Title: TG 8:0_10:0_10:0

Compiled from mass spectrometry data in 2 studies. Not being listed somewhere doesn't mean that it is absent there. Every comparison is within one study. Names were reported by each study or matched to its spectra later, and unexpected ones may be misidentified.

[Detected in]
superior frontal grey matter (Homo sapiens) — 1 study
superior frontal white matter (Homo sapiens) — 1 study
superior parietal grey matter (Homo sapiens) — 1 study
superior parietal white matter (Homo sapiens) — 1 study

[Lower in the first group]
LPS plus IFNγ vs untreated, in bone marrow-derived macrophages from mice: 7.6× (n=4)